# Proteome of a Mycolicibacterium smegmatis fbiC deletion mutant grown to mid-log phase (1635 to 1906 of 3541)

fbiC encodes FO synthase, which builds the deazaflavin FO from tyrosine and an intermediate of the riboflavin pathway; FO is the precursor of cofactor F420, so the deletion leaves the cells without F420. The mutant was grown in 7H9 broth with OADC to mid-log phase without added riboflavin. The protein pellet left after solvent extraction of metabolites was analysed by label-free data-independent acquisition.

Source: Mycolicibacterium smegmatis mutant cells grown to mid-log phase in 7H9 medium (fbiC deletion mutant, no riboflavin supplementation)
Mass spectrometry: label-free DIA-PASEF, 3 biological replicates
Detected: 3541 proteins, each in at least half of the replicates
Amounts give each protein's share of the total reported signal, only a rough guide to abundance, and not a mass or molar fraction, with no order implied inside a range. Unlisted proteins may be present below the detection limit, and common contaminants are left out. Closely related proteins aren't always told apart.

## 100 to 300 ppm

| symbol | description |
| --- | --- |
| argB | Acetylglutamate kinase |
| ctpE | Calcium-transporting ATPase CtpE |
| cydD | ABC transporter, CydDC cysteine exporter (CydDC-E) family protein, permease/ATP-binding protein CydD |
| cysA | sulfate ABC transporter, ATP-binding protein |
| dthD | D-threitol dehydrogenase |
| MSMEG_0074 | IS1549, transposase |
| MSMEG_0304 | acyl-CoA synthase |
| MSMEG_0309 | aldehyde dehydrogenase family protein |
| MSMEG_0840 | Transmembrane protein |
| MSMEG_0897 | Four-carbon acid sugar kinase family protein |
| MSMEG_0991 | NAD-dependent epimerase/dehydratase |
| MSMEG_1637 | periplasmic sensor signal transduction histidine kinase |
| MSMEG_2679 | Winged helix-turn-helix domain-containing protein |
| MSMEG_2753 | Transmembrane protein |
| MSMEG_3198 | hydrolase, NUDIX family protein |
| MSMEG_3229 | DUF4190 domain-containing protein |
| MSMEG_3470 | NAD-dependent epimerase/dehydratase |
| MSMEG_3513 | enhanced intracellular survival protein |
| MSMEG_3515 | 3-alpha-(or 20-beta)-hydroxysteroid dehydrogenase |
| MSMEG_3604 | sorbitol utilization protein SOU2 |
| MSMEG_3822 | regulatory protein GntR, HTH |
| MSMEG_4284 | TIGR01777 family protein |
| MSMEG_4358 | D-beta-hydroxybutyrate dehydrogenase |
| MSMEG_4381 | Amidase |
| MSMEG_4492 | amidase |
| MSMEG_4511 | linear gramicidin synthetase subunit B |
| MSMEG_4711 | pyruvate dehydrogenase E1 component subunit beta |
| MSMEG_4896 | non-ribosomal peptide synthetase |
| MSMEG_5145 | extracellular solute-binding protein, family protein 1 |
| MSMEG_5150 | Putative pterin-4-alpha-carbinolamine dehydratase |
| MSMEG_5220 | esterase/lipase/thioesterase |
| MSMEG_5442 | glutamate dehydrogenase |
| MSMEG_5505 | DUF1707 domain-containing protein |
| MSMEG_6002 | coenzyme A transferase, subunit A |
| MSMEG_6220 | Lipoprotein |
| MSMEG_6227 | transcriptional regulator, PadR family protein |
| MSMEG_6411 | Uncharacterized protein |
| MSMEG_6519 | pyridoxamine 5'-phosphate oxidase family protein |
| MSMEG_6540 | virulence factor Mce family protein |
| MSMEG_6741 | antar domain protein |
| MSMEG_6747 | oxidoreductase |
| MSMEG_6880 | hydrophobic amino acid ABC transporter, putative |
| trmD | tRNA (guanine-N1)-methyltransferase |

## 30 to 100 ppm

| id | protein name |
| --- | --- |
| aroE | shikimate-5-dehydrogenase |
| atpC | ATP synthase epsilon chain |
| atzF | allophanate hydrolase |
| cheR | CheR methyltransferase, SAM binding domain protein |
| cobG | precorrin-3B synthase |
| cobL | precorrin-6Y C5,15-methyltransferase (decarboxylating) |
| cobQ | Cobyric acid synthase |
| cysH | Adenosine 5'-phosphosulfate reductase |
| dcd | dCTP deaminase, dUMP-forming |
| disA | DNA integrity scanning protein DisA |
| espG1 | ESX-1 secretion-associated protein EspG1 |
| eutB | ethanolamine ammonia-lyase, large subunit |
| fpg | Formamidopyrimidine-DNA glycosylase |
| glnT | glutamine synthetase, type III |
| hutF | formiminoglutamate deiminase |
| irtA | Mycobactin import ATP-binding/permease protein IrtA |
| irtB | Mycobactin import ATP-binding/permease protein IrtB |
| ispE | 4-diphosphocytidyl-2-C-methyl-D-erythritol kinase |
| kshB | 3-ketosteroid-9-alpha-monooxygenase, ferredoxin reductase component |
| kstR | HTH-type transcriptional repressor KstR |
| mazG | Nucleoside triphosphate pyrophosphohydrolase |
| metE | 5-methyltetrahydropteroyltriglutamate-- homocysteine S-methyltransferase |
| miaB | tRNA-2-methylthio-N(6)-dimethylallyladenosine synthase |
| mnmA | tRNA-specific 2-thiouridylase MnmA |
| mshB | 1D-myo-inositol 2-acetamido-2-deoxy-alpha-D-glucopyranoside deacetylase |
| MSMEG_0048 | pyridoxamine 5'-phosphate oxidase family protein |
| MSMEG_0049 | pirin domain protein |
| MSMEG_0052 | Uncharacterized protein |
| MSMEG_0085 | PTS system, Fru family protein, IIABC components |
| MSMEG_0121 | rhamnolipids biosynthesis 3-oxoacyl-[acyl-carrier-protein] reductase |
| MSMEG_0129 | cyclase/dehydrase family protein |
| MSMEG_0225 | MmpL4 protein |
| MSMEG_0231 | Thiamine-binding protein domain-containing protein |
| MSMEG_0268 | transcriptional regulator, GntR family protein |
| MSMEG_0301 | oxidoreductase, FAD-binding |
| MSMEG_0367 | O-demethylpuromycin-O-methyltransferase |
| MSMEG_0368 | Alanine and proline rich protein |
| MSMEG_0460 | alpha/beta hydrolase fold |
| MSMEG_0484 | Formamidase |
| MSMEG_0562 | ABC transporter |
| MSMEG_0582 | succinic semialdehyde dehydrogenase |
| MSMEG_0593 | LUD domain-containing protein |
| MSMEG_0636 | SnoaL-like domain-containing protein |
| MSMEG_0645 | putative beta-1,3-glucanase |
| MSMEG_0683 | SnoaL-like domain-containing protein |
| MSMEG_0691 | putative transcriptional regulatory protein |
| MSMEG_0712 | transcriptional regulator, TetR family protein |
| MSMEG_0713 | transcriptional regulator, MerR family protein |
| MSMEG_0719 | flavohemoprotein |
| MSMEG_0760 | thioesterase family protein |
| MSMEG_0762 | cytochrome P450 FAS1 |
| MSMEG_0767 | Lumazine-binding protein |
| MSMEG_0823 | Septum formation-related domain-containing protein |
| MSMEG_0830 | acetyltransferase, gnat family protein |
| MSMEG_0836 | Putative glutamate--cysteine ligase 2-1 |
| MSMEG_0838 | AsnC-family protein transcriptional regulator |
| MSMEG_0846 | NADH-ubiquinone oxidoreductase/multisubunit na+/h+ antiporter, d subunit |
| MSMEG_0866 | DNA or RNA helicase of superfamily protein II |
| MSMEG_0882 | Uncharacterized protein |
| MSMEG_0918 | transcriptional regulator, XRE family protein |
| MSMEG_0924 | hydrolase, carbon-nitrogen family protein |
| MSMEG_0934 | Histidine kinase |
| MSMEG_0964 | pyridoxamine 5'-phosphate oxidase family protein |
| MSMEG_0978 | aminotransferase, class V superfamily protein |
| MSMEG_1211 | Fatty acid desaturase |
| MSMEG_1215 | serine/threonine-protein kinase PknE, putative |
| MSMEG_1243 | DUF4007 domain-containing protein |
| MSMEG_1291 | putative oxidoreductase |
| MSMEG_1299 | oxidoreductase, 2OG-Fe(II) oxygenase family protein |
| MSMEG_1311 | oligopeptide transporter, OPT family protein |
| MSMEG_1334 | metallo-beta-lactamase family protein |
| MSMEG_1383 | endonuclease IV |
| MSMEG_1411 | universal stress protein family protein |
| MSMEG_1430 | transcriptional regulator, TetR family protein |
| MSMEG_1451 | arylsulfatase |
| MSMEG_1565 | transcriptional regulator, TetR family protein |
| MSMEG_1576 | alpha/beta hydrolase fold |
| MSMEG_1638 | Roadblock/LC7 domain protein |
| MSMEG_1650 | methyltransferase type 11 |
| MSMEG_1702 | amidohydrolase |
| MSMEG_1742 | oxidoreductase |
| MSMEG_1745 | transcriptional regulator |
| MSMEG_1818 | Bacterial membrane flanked domain protein |
| MSMEG_1925 | isochorismate synthase DhbC |
| MSMEG_1929 | Uncharacterized protein |
| MSMEG_1944 | membrane protein |
| MSMEG_1951 | conserved domain protein |
| MSMEG_1958 | PDZ domain family protein |
| MSMEG_1977 | alcohol dehydrogenase |
| MSMEG_1980 | monooxygenase |
| MSMEG_1995 | transcriptional regulator MdcY family protein |
| MSMEG_2010 | stress responsive A/B Barrel Domain superfamily protein |
| MSMEG_2037 | Luciferase-like domain-containing protein |
| MSMEG_2197 | FAD-dependent oxidoreductase 2 FAD binding domain-containing protein |
| MSMEG_2208 | acyl-CoA dehydrogenase |
| MSMEG_2350 | Probable S-adenosylmethionine-dependent methyltransferase MSMEG_2350/MSMEI_2290 |
| MSMEG_2409 | alpha/beta hydrolase fold family protein |
| MSMEG_2487 | 4-aminobutyrate aminotransferase |
| MSMEG_2489 | transcriptional regulator, GntR family protein, putative |
| MSMEG_2500 | Uncharacterized protein |
| MSMEG_2585 | DUF1707 domain-containing protein |
| MSMEG_2651 | alkanesulfonate monooxygenase family protein |
| MSMEG_2697 | DUF5313 domain-containing protein |
| MSMEG_2746 | Conserved hypothetical alanine and leucine rich protein |
| MSMEG_2779 | DUF3000 domain-containing protein |
| MSMEG_2789 | acetyltransferase, GNAT family protein |
| MSMEG_2793 | sensor-type histidine kinase PrrB |
| MSMEG_2826 | PIN like domain-containing protein |
| MSMEG_2923 | dehydrogenase/reductase SDR family protein member 1 |
| MSMEG_2957 | Mycothiol-dependent maleylpyruvate isomerase metal-binding domain-containing protein |
| MSMEG_2975 | metallo-beta-lactamase family protein |
| MSMEG_2989 | LacI family protein transcriptional regulator |
| MSMEG_3013 | putative transcriptional regulator family protein |
| MSMEG_3056 | ABC transporter ATP-binding protein |
| MSMEG_3233 | cytochrome D ubiquinol oxidase subunit 1 |
| MSMEG_3236 | ABC-type amino acid transport system, permease component |
| MSMEG_3261 | Thioesterase-like superfamily protein |
| MSMEG_3264 | transcriptional regulator |
| MSMEG_3284 | transcriptional regulator, MarR family protein |
| MSMEG_3319 | repressor protein |
| MSMEG_3335 | transcriptional regulator, IclR family protein, putative |
| MSMEG_3345 | transcriptional regulator, GntR family protein |
| MSMEG_3426 | short chain dehydrogenase |
| MSMEG_3508 | hydrolase, alpha/beta hydrolase fold family protein |
| MSMEG_3514 | Uncharacterized protein |
| MSMEG_3569 | EthD domain-containing protein |
| MSMEG_3745 | MutT/nudix family protein |
| MSMEG_3799 | Uncharacterized protein |
| MSMEG_3829 | Esterase |
| MSMEG_3851 | LppI protein |
| MSMEG_3918 | Uncharacterized protein |
| MSMEG_3937 | Uncharacterized protein |
| MSMEG_3962 | lactate 2-monooxygenase |
| MSMEG_3994 | short chain dehydrogenase |
| MSMEG_4079 | putative hydrolase |
| MSMEG_4083 | putative monooxygenase |
| MSMEG_4126 | hydrolase, isochorismatase family protein |
| MSMEG_4187 | Cell envelope protein |
| MSMEG_4220 | Pyridoxal phosphate homeostasis protein |
| MSMEG_4238 | N-acetyltransferase domain-containing protein |
| MSMEG_4239 | LppM protein |
| MSMEG_4242 | transcriptional regulatory protein |
| MSMEG_4322 | Uncharacterized protein |
| MSMEG_4337 | beta-lactamase |
| MSMEG_4338 | possible transcriptional regulatory protein |
| MSMEG_4347 | SAM dependent carboxyl methyltransferase |
| MSMEG_4365 | DUF4185 domain-containing protein |
| MSMEG_4366 | serine/threonine-protein kinase PknD |
| MSMEG_4476 | Uncharacterized protein |
| MSMEG_4516 | 2,3-dihydroxybenzoate-AMP ligase |
| MSMEG_4589 | rhodanese domain protein/cystathionine beta-lyase |
| MSMEG_4685 | oxidoreductase |
| MSMEG_4687 | cytosine deaminase |
| MSMEG_4702 | ABC-type transporter, permease components |
| MSMEG_4716 | acetyl-/propionyl-coenzyme A carboxylase alpha chain |
| MSMEG_4730 | Fatty acyl-AMP ligase FadD28 and polyketide synthase |
| MSMEG_4779 | probable regulatory protein |
| MSMEG_4832 | acyl-CoA dehydrogenase |
| MSMEG_4908 | endo-type 6-aminohexanoate oligomer hydrolase |
| MSMEG_4962 | RemO protein |
| MSMEG_5054 | ABC transporter, quaternary amine uptake transporter (QAT) family protein, substrate-binding protein |
| MSMEG_5057 | Suppressor of fused-like domain-containing protein |
| MSMEG_5059 | ABC transporter, permease protein SugB |
| MSMEG_5185 | enoyl-CoA hydratase PaaB |
| MSMEG_5201 | regulatory protein GntR, HTH |
| MSMEG_5259 | Spermatogenesis-associated protein 20-like TRX domain-containing protein |
| MSMEG_5287 | dehydrogenase |
| MSMEG_5310 | SAM-dependent methyltransferase |
| MSMEG_5414 | septum formation initiator subfamily protein, putative |
| MSMEG_5424 | transcriptional regulator, TetR family protein |
| MSMEG_5429 | LpqT protein |
| MSMEG_5504 | conserved secreted protein |
| MSMEG_5520 | Luciferase-like domain-containing protein |
| MSMEG_5545 | formamidopyrimidine-DNA glycosylase |
| MSMEG_5568 | clavaldehyde dehydrogenase |
| MSMEG_5577 | Fructokinase |
| MSMEG_5592 | Luciferase-like domain-containing protein |
| MSMEG_5650 | AMP-dependent synthetase and ligase |
| MSMEG_5663 | sensor-type histidine kinase PrrB |
| MSMEG_5677 | Mycothiol-dependent maleylpyruvate isomerase metal-binding domain-containing protein |
| MSMEG_5775 | LytR/CpsA/Psr family protein |
| MSMEG_5849 | RelA/SpoT domain-containing protein |
| MSMEG_5866 | alcohol dehydrogenase B |
| MSMEG_5897 | virulence factor mce family protein |
| MSMEG_5999 | short chain dehydrogenase |
| MSMEG_6032 | transcriptional regulator, TetR family protein |
| MSMEG_6036 | biphenyl-2,3-diol 1,2-dioxygenase |
| MSMEG_6041 | putative acyl-CoA dehydrogenase |
| MSMEG_6049 | secreted protein |
| MSMEG_6054 |  |
| MSMEG_6098 | chalcone/stilbene synthase family protein |
| MSMEG_6134 | NADP-dependent fatty aldehyde dehydrogenase |
| MSMEG_6198 | DNA-binding protein, putative |
| MSMEG_6276 | mur ligase family protein |
| MSMEG_6300 | transcriptional regulator, GntR family protein |
| MSMEG_6303 | para-nitrobenzyl esterase |
| MSMEG_6319 | penicillin-binding protein, transpeptidase |
| MSMEG_6328 | tRNA adenosine deaminase |
| MSMEG_6373 | 3-keto-5-aminohexanoate cleavage enzyme |
| MSMEG_6400 | probable conserved transmembrane protein |
| MSMEG_6401 | Decaprenyl-phosphate phosphoribosyltransferase |
| MSMEG_6407 | Cof-like hydrolase |
| MSMEG_6497 | Peptidase C39-like domain-containing protein |
| MSMEG_6558 | putative enoyl-CoA hydratase |
| MSMEG_6583 | antigen 85-C |
| MSMEG_6592 | short-chain dehydrogenase/reductase SDR |
| MSMEG_6605 | transcriptional regulatory protein |
| MSMEG_6733 | hydrolase, carbon-nitrogen family protein |
| MSMEG_6842 | 2,2-dialkylglycine decarboxylase |
| MSMEG_6859 | oxidoreductase |
| MSMEG_6903 | transcriptional regulator, PadR family protein |
| MSMEG_6921 | UPF0301 protein MSMEG_6921/MSMEI_6732 |
| MSMEG_6928 | Secreted protein |
| mtrB | Sensor histidine kinase MtrB |
| panB | 3-methyl-2-oxobutanoate hydroxymethyltransferase |
| patA | Phosphatidylinositol mannoside acyltransferase |
| pimA | Phosphatidyl-myo-inositol mannosyltransferase |
| pimB | GDP-mannose-dependent alpha-(1-6)-phosphatidylinositol monomannoside mannosyltransferase |
| priA | primosomal protein N' |
| pth | Peptidyl-tRNA hydrolase |
| purN | phosphoribosylglycinamide formyltransferase |
| pyrF | Orotidine 5'-phosphate decarboxylase |
| rbpA | RNA polymerase-binding protein RbpA |
| regX3 | Sensory transduction protein RegX3 |
| rimI | ribosomal-protein-alanine acetyltransferase |
| rimM | Ribosome maturation factor RimM |
| thiL | thiamine-monophosphate kinase |
| trmB | tRNA (guanine-N(7)-)-methyltransferase |
| wrbA | NAD(P)H:quinone oxidoreductase, type IV |